I79_009500 (Mitogen-activated protein kinase 1) in Cricetulus griseus

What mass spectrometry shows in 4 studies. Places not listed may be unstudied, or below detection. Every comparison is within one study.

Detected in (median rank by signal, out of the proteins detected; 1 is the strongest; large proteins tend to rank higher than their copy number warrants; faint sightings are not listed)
- CHO-K1 cells; rank 1600 of 4400 (3 studies, 950 to 2000)
- CHO-K1GS cells; rank 3000 of 4700 (1 study)

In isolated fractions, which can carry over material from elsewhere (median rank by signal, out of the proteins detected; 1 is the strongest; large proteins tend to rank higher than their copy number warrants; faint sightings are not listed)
- CHO cells, subcellular fractions pooled; rank 1300 of 4600 (1 study)